## PGM2L1 (PGM2L1 protein) in Bos taurus

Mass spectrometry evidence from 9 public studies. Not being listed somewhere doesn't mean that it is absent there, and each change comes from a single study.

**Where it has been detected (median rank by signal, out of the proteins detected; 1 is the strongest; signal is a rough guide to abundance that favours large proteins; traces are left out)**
• oocytes — no. 300 of 840 (1 study)
• arcuate nucleus — no. 680 of 4300 (1 study)
• cerebral cortex — no. 440 of 1200 (1 study)
• vitreous humor — no. 640 of 1200 (1 study)
• submandibular gland — no. 1100 of 3100 (1 study)
• embryo — no. 1100 of 1700 (1 study)
• anterior pituitary — no. 1800 of 3800 (1 study)
• myoblasts — no. 2300 of 4800 (1 study)
• kidney — no. 2900 of 5200 (1 study)

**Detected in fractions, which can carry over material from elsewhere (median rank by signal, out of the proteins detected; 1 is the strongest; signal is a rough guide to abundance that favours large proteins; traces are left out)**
• vitreous humor, extracellular vesicles — no. 220 of 970 (1 study)

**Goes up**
• primary bovine myoblast lines derived from skeletal muscle and expanded in culture | conventional differentiation medium vs undifferentiated myoblasts in myoblast medium | 2× (n=2)